**pgk – Phosphoglycerate kinase in Yersinia pestis**

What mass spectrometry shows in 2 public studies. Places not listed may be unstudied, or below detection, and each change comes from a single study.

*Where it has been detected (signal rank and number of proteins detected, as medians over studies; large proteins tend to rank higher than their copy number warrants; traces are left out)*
cultured cells — no. 14 of 1600 (1 study)
flea proventriculus (Yersinia pestis with Xenopsylla cheopis) — no. 70 of 1300 (1 study)

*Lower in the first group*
Yersinia pestis KIM10+ grown in LB broth at 37 °C to mid-exponential phase; hdfR deletion vs wild type, grown at 37 °C: 2.2x (n=5)